**Xenopus tropicalis sod1 – Superoxide dismutase [Cu-Zn]**

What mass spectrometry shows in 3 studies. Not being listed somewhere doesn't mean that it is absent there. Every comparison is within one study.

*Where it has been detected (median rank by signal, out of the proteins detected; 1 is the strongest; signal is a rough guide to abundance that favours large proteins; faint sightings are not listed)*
  toe tip — rank 210 of 2300 (1 study)
  embryo — rank 230 of 1900 (1 study)
  toe tip with claw — rank 260 of 2100 (1 study)
  back skin — rank 290 of 2100 (1 study)
  stratum corneum — rank 150 of 290 (1 study)